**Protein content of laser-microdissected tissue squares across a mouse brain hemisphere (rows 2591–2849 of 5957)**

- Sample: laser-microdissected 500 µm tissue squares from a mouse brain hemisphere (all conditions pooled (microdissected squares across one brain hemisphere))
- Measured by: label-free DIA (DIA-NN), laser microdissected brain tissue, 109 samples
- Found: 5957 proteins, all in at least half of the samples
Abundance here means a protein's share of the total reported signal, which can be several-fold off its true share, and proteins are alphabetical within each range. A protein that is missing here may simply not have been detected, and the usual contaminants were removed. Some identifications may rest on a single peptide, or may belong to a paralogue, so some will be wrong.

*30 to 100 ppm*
1810009J06Rik (Predicted gene 2663); 2310061I04Rik (RIKEN cDNA 2310061I04 gene); 5730455P16Rik (RIKEN cDNA 5730455P16 gene); Aarsd1 (Alanyl-tRNA editing protein Aarsd1); Abcb6 (ATP-binding cassette sub-family B member 6); Abcb7 (Iron-sulfur clusters transporter ABCB7, mitochondrial); Abcd2 (ATP-binding cassette sub-family D member 2); Abhd11 (sn-1-specific diacylglycerol lipase ABHD11); Ablim3 (Actin-binding LIM protein 3); Acox1 (Peroxisomal acyl-coenzyme A oxidase 1); Acsf3 (Malonate--CoA ligase ACSF3, mitochondrial); Actbl2 (Beta-actin-like protein 2); Actl6a (Actin-like protein 6A).
Adck1 (AarF domain-containing protein kinase 1); Adprh (ADP-ribosylhydrolase ARH1); Agap1 (Arf-GAP with GTPase, ANK repeat and PH domain-containing protein 1); Ago2 (Protein argonaute-2); Akap10 (A-kinase anchor protein 10, mitochondrial); Akt3 (RAC-gamma serine/threonine-protein kinase); Aldh4a1 (Delta-1-pyrroline-5-carboxylate dehydrogenase, mitochondrial); Ankib1 (Ankyrin repeat and IBR domain-containing protein 1); Ankrd63 (Ankyrin repeat domain-containing protein 63); Anpep (Aminopeptidase N); Anxa2 (Annexin A2); Anxa4 (Annexin A4); Ap1s1 (AP-1 complex subunit sigma-1A).
Ap3b1 (AP-3 complex subunit beta-1); Apeh (Acylamino-acid-releasing enzyme); Apip (Methylthioribulose-1-phosphate dehydratase); Arfgef1 (Brefeldin A-inhibited guanine nucleotide-exchange protein 1); Arfip1 (Arfaptin-1); Arhgap5 (Rho GTPase-activating protein 5); Arhgef11 (Rho guanine nucleotide exchange factor (GEF) 11); Arl5a (ADP-ribosylation factor-like protein 5A); Armc1 (Armadillo repeat-containing protein 1); Armcx3 (Armadillo repeat-containing X-linked protein 3); Atg9a (Autophagy-related protein 9A); B4galnt2 (Beta-1,4 N-acetylgalactosaminyltransferase 2); Bcar1 (Breast cancer anti-estrogen resistance protein 1).
Bcas3 (BCAS3 microtubule associated cell migration factor); Bri3bp (BRI3-binding protein); Bub3 (Mitotic checkpoint protein BUB3); Cab39l (Calcium-binding protein 39-like); Cacna1b (Voltage-dependent N-type calcium channel subunit alpha-1B); Cacnb3 (Voltage-dependent L-type calcium channel subunit beta-3); Camkk1 (Calcium/calmodulin-dependent protein kinase kinase 1); Camsap2 (Calmodulin-regulated spectrin-associated protein 2); Carmil2 (Capping protein, Arp2/3 and myosin-I linker protein 2); Cbr3 (Carbonyl reductase [NADPH] 3); Cbr4 (3-oxoacyl-[acyl-carrier-protein] reductase); Cbx3 (Chromobox protein homolog 3); Ccdc43 (Coiled-coil domain-containing protein 43).
Cdc5l (Cell division cycle 5-like protein); Cdh10 (Cadherin-10); Ckap4 (Cytoskeleton-associated protein 4); Clip1 (CAP-Gly domain-containing linker protein 1); Clpx (ATP-dependent clpX-like chaperone, mitochondrial); Clstn3 (Calsyntenin-3); Cluh (Clustered mitochondria protein homolog); Cmip (C-Maf-inducing protein); Commd5 (COMM domain-containing protein 5); Cope (Coatomer subunit epsilon); Cul9 (Cullin-9); Cyb5a (Cytochrome b5); Cygb (Cytoglobin).
Cyth3 (Cytohesin-3); Dab2ip (Disabled homolog 2-interacting protein); Dagla (Diacylglycerol lipase-alpha); Dap3 (Small ribosomal subunit protein mS29); Dhx36 (ATP-dependent DNA/RNA helicase DHX36); Diaph1 (Protein diaphanous homolog 1); Dmxl1 (DmX-like protein 1); Dnah7b (Dynein, axonemal, heavy chain 7B); Dnaja1 (DnaJ homolog subfamily A member 1); Dnajb6 (DnaJ homolog subfamily B member 6); Dock1 (Dedicator of cytokinesis protein 1); Eea1 (Early endosome antigen 1); Eefsec (Selenocysteine-specific elongation factor).
Eif3h (Eukaryotic translation initiation factor 3 subunit H); Ephb2 (Ephrin type-B receptor 2); Ephx1 (Epoxide hydrolase 1); Epm2aip1 (EPM2A-interacting protein 1); Etnppl (Ethanolamine-phosphate phospho-lyase); Fez1 (Fasciculation and elongation protein zeta-1); Fibp (Acidic fibroblast growth factor intracellular-binding protein); Fkbp4 (Peptidyl-prolyl cis-trans isomerase FKBP4); Flii (Protein flightless-1 homolog); Fnbp1 (Formin-binding protein 1); Fnta (Protein farnesyltransferase/geranylgeranyltransferase type-1 subunit alpha); Fntb (Protein farnesyltransferase subunit beta); Fryl (FRY-like transcription coactivator).
Gabra1 (Gamma-aminobutyric acid receptor subunit alpha-1); Gca (Grancalcin); Gga1 (ADP-ribosylation factor-binding protein GGA1); Glrx5 (Glutaredoxin-related protein 5, mitochondrial); Gmppb (Mannose-1-phosphate guanylyltransferase catalytic subunit beta); Gnb4 (Guanine nucleotide-binding protein subunit beta-4); Gnpda2 (Glucosamine-6-phosphate deaminase 2); Gpr162 (Probable G-protein coupled receptor 162); Heatr5b (HEAT repeat-containing protein 5B); Hgs (Hepatocyte growth factor-regulated tyrosine kinase substrate); Hmgcs1 (Hydroxymethylglutaryl-CoA synthase, cytoplasmic); Hnmt (Histamine N-methyltransferase); Hsdl2 (Hydroxysteroid dehydrogenase-like protein 2).
Igsf21 (Immunoglobulin superfamily member 21); Inf2 (Inverted formin-2); Ipcef1 (Interactor protein for cytohesin exchange factors 1); Itgb2 (Integrin beta-2); Itm2c (Integral membrane protein 2C); Kidins220 (Kinase D-interacting substrate 220); Kifc2 (Kinesin-like protein KIFC2); Lactb2 (Endoribonuclease LACTB2); Lama5 (Laminin subunit alpha-5); Lamp1 (Lysosome-associated membrane glycoprotein 1); Lgi2 (Leucine-rich repeat LGI family member 2); Lman1 (Protein ERGIC-53); Lsm14a (Protein LSM14 homolog A).
Lsm2 (U6 snRNA-associated Sm-like protein LSm2); Lypla1 (Acyl-protein thioesterase 1); Lypla2 (Acyl-protein thioesterase 2); Mapk8 (Mitogen-activated protein kinase 8); Metap2 (Methionine aminopeptidase 2); Mettl26 (Methyltransferase-like 26); Mios (GATOR2 complex protein MIOS); Mms19 (MMS19 nucleotide excision repair protein homolog); Mrpl11 (Large ribosomal subunit protein uL11m); Mrpl12 (Large ribosomal subunit protein bL12m); Mrpl39 (Large ribosomal subunit protein mL39); Mrpl41 (Large ribosomal subunit protein mL41); Mrpl45 (Large ribosomal subunit protein mL45).
Mrpl49 (Large ribosomal subunit protein mL49); Mrs2 (Magnesium transporter MRS2 homolog, mitochondrial); Mtmr9 (Myotubularin-related protein 9); Mtx1 (Metaxin-1); Mycbp2 (E3 ubiquitin-protein ligase MYCBP2); Mylk (Myosin light chain kinase, smooth muscle); Naga (Alpha-N-acetylgalactosaminidase); Nagk (N-acetyl-D-glucosamine kinase); Ndufv3 (NADH dehydrogenase [ubiquinone] flavoprotein 3, mitochondrial); Nek9 (Serine/threonine-protein kinase Nek9); Nid2 (Nidogen-2); Nlgn4l (Neuroligin 4-like); Nmt1 (Glycylpeptide N-tetradecanoyltransferase 1).
Npl (N-acetylneuraminate lyase); Nrbp2 (Nuclear receptor-binding protein 2); Nudt16 (U8 snoRNA-decapping enzyme); Nudt16l1 (Tudor-interacting repair regulator protein); Nup107 (Nuclear pore complex protein Nup107); Nup160 (Nuclear pore complex protein Nup160); Nup93 (Nuclear pore complex protein Nup93); Obox7 (Oocyte-specific homeobox protein 7); Pacs2 (Phosphofurin acidic cluster sorting protein 2); Pak2 (Serine/threonine-protein kinase PAK 2); Pak5 (Serine/threonine-protein kinase PAK 5); Papss1 (Bifunctional 3'-phosphoadenosine 5'-phosphosulfate synthase 1); Pcsk2 (Neuroendocrine convertase 2).
Pdcd10 (Programmed cell death protein 10); Pde10a (cAMP and cAMP-inhibited cGMP 3',5'-cyclic phosphodiesterase 10A); Pepd (Xaa-Pro dipeptidase); Pex19 (Peroxisomal biogenesis factor 19); Pgrmc2 (Membrane-associated progesterone receptor component 2); Pik3c3 (Phosphatidylinositol 3-kinase catalytic subunit type 3); Pik3r1 (Phosphatidylinositol 3-kinase regulatory subunit alpha); Pikfyve (1-phosphatidylinositol 3-phosphate 5-kinase); Pin1 (Peptidyl-prolyl cis-trans isomerase NIMA-interacting 1); Pitpnb (Phosphatidylinositol transfer protein beta isoform); Pkn1 (Serine/threonine-protein kinase N1); Plbd2 (Putative phospholipase B-like 2); Pltp (Phospholipid transfer protein).
Pmch (Pro-MCH); Pmpcb (Mitochondrial-processing peptidase subunit beta); Ppcdc (Phosphopantothenoylcysteine decarboxylase); Ppif (Peptidyl-prolyl cis-trans isomerase F, mitochondrial); Ppp4r4 (Serine/threonine-protein phosphatase 4 regulatory subunit 4); Ppp6r2 (Serine/threonine-protein phosphatase 6 regulatory subunit 2); Ppp6r3 (Serine/threonine-protein phosphatase 6 regulatory subunit 3); Prelid3a (PRELI domain containing protein 3A); Prkaa2 (5'-AMP-activated protein kinase catalytic subunit alpha-2); Prkab1 (5'-AMP-activated protein kinase subunit beta-1); Prkci (Protein kinase C iota type); Prmt8 (Protein arginine N-methyltransferase 8); Prodh (Proline dehydrogenase 1, mitochondrial).
Prpf6 (Pre-mRNA-processing factor 6); Prrt3 (Proline-rich transmembrane protein 3); Psme3 (Proteasome activator complex subunit 3); Ptpn5 (Tyrosine-protein phosphatase non-receptor type 5); Ptpre (Receptor-type tyrosine-protein phosphatase epsilon); Ptprf (Receptor-type tyrosine-protein phosphatase F); Puf60 (Poly(U)-binding-splicing factor PUF60); Purg (Purine-rich element-binding protein gamma); Q9D7E4 (UPF0449 protein C19orf25 homolog); Rabep1 (Rab GTPase-binding effector protein 1); Rabggtb (Geranylgeranyl transferase type-2 subunit beta); Ralbp1 (RalA-binding protein 1); Ranbp2 (E3 SUMO-protein ligase RanBP2).
Rangap1 (Ran GTPase-activating protein 1); Rap1b (Ras-related protein Rap-1b); Retreg2 (Reticulophagy regulator 2); Rgs7bp (Regulator of G-protein signaling 7-binding protein); Rmnd5a (E3 ubiquitin-protein ligase RMND5A); Rpl19 (Large ribosomal subunit protein eL19); Rps15 (Small ribosomal subunit protein uS19); Rps17 (Small ribosomal subunit protein eS17); Rps21 (Small ribosomal subunit protein eS21); Rraga (Ras-related GTP-binding protein A); Rras (Ras-related protein R-Ras); Sarnp (SAP domain-containing ribonucleoprotein); Scn1a (Sodium channel protein type 1 subunit alpha).
Sdk2 (Protein sidekick-2); Sestd1 (SEC14 domain and spectrin repeat-containing protein 1); Sf3b2 (Splicing factor 3B subunit 2); Sh3bgrl (Adapter Sh3bgrl); Slc13a5 (Na(+)/citrate cotransporter); Slc17a6 (Vesicular glutamate transporter 2); Slc39a12 (Zinc transporter ZIP12); Slc4a8 (Electroneutral sodium bicarbonate exchanger 1); Slc5a3 (Sodium/myo-inositol cotransporter); Slc7a5 (Large neutral amino acids transporter small subunit 1); Slitrk1 (SLIT and NTRK-like protein 1); Smarca2 (SWI/SNF-related matrix-associated actin-dependent regulator of chromatin subfamily A member 2); Smc1a (Structural maintenance of chromosomes protein 1A).
Sorcs2 (VPS10 domain-containing receptor SorCS2); Srp14 (Signal recognition particle 14 kDa protein); Ssr3 (Translocon-associated protein subunit gamma); Stx8 (Syntaxin-8); Tab1 (TGF-beta-activated kinase 1 and MAP3K7-binding protein 1); Taok1 (Serine/threonine-protein kinase TAO1); Tbc1d15 (TBC1 domain family member 15); Tcp11l1 (T-complex protein 11-like protein 1); Thumpd3 (tRNA (guanine(6)-N(2))-methyltransferase THUMP3); Tigar (Fructose-2,6-bisphosphatase TIGAR); Timm9 (Mitochondrial import inner membrane translocase subunit Tim9); Tiprl (TIP41-like protein); Tm9sf2 (Transmembrane 9 superfamily member 2).
Tmcc1 (Transmembrane and coiled-coil domains protein 1); Tmem167a (Protein kish-A); Tmod1 (Tropomodulin-1); Tnks1bp1 (182 kDa tankyrase-1-binding protein); Tprg1l (Tumor protein p63-regulated gene 1-like protein); Tra2a (Transformer-2 protein homolog alpha); Traf3 (TNF receptor-associated factor 3); Trappc11 (Trafficking protein particle complex subunit 11); Trappc8 (Trafficking protein particle complex 8); Trip12 (E3 ubiquitin-protein ligase TRIP12); Ttc19 (Tetratricopeptide repeat protein 19, mitochondrial); Tubgcp2 (Gamma-tubulin complex component 2); Ube2m (NEDD8-conjugating enzyme Ubc12).
Ubp1 (Upstream-binding protein 1); Ubr3 (E3 ubiquitin-protein ligase UBR3); Usp19 (Ubiquitin carboxyl-terminal hydrolase 19); Usp8 (Ubiquitin carboxyl-terminal hydrolase 8); Vta1 (Vacuolar protein sorting-associated protein VTA1 homolog); Wasl (Actin nucleation-promoting factor WASL); Wdr44 (WD repeat-containing protein 44); Xpnpep3 (Xaa-Pro aminopeptidase 3); Yars2 (Tyrosine--tRNA ligase, mitochondrial); Zc3h7b (Zinc finger CCCH type-containing 7B); Zc3hav1 (Zinc finger CCCH-type antiviral protein 1); Zfr (Zinc finger RNA-binding protein).